## A0A131XYQ3 (putative conserved plasma membrane protein), Ixodes ricinus

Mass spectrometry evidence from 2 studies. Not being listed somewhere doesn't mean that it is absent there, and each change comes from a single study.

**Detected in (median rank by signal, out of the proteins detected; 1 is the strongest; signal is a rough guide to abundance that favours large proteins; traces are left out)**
• midgut — no. 390 of 930 (2 studies, 320 to 460)

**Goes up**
• midgut of adult female Ixodes ricinus ticks | 1 day of feeding vs unfed | 1.6× (n=3)

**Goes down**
• midgut of adult female Ixodes ricinus ticks | 5 days of feeding vs unfed | 3.6× (n=3)
• midgut of adult female Ixodes ricinus ticks | 11 days after detachment vs unfed | quantified only in Unfed (n=3)